# Lipoprotein LprN (lprN), Mycobacterium tuberculosis [I6Y3P1]

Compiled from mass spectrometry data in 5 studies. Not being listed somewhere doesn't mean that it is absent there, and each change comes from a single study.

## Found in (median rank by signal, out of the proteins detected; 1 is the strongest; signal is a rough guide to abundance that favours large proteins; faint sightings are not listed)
• cultured cells | #1300 of 2500 (4 studies, 1000 to 1400)

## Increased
• Mycobacterium tuberculosis H37Rv cultures in Sauton's medium; zinc-limited vs zinc-replete medium: 6.3x (n=3)

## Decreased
• cell lysate of Mycobacterium tuberculosis clinical isolate S169 cultures; acid stress pH 4.5 vs pH 6.5: 1.8x (n=3)